## ENY (Zinc finger protein ENHYDROUS) in Arabidopsis thaliana

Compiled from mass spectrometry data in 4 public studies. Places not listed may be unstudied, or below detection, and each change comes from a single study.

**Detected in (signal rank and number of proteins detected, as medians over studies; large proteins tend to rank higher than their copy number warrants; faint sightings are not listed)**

seed | #3700 of 7800 (1 study)

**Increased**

seeds of Arabidopsis thaliana accession Cvi-0 vs seeds of Arabidopsis thaliana accession Col-0; Cvi-0 vs Col-0, imbibed seeds, polysomal fraction: 4.1x (n=3)

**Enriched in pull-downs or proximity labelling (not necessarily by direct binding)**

anti-FLAG immunoprecipitates from crosslinked nuclei of Arabidopsis thaliana seedlings; VRN1-FLAG line #37 IP vs IP in wild type without the transgene: 5.1x (n=2)
biotin-labelled streptavidin pull-downs from transgenic Arabidopsis thaliana seedlings expressing nuclear TurboID-YFP; histone H2B-TurboID pull-down vs nuclear TurboID-YFP control: 3.3x (n=3)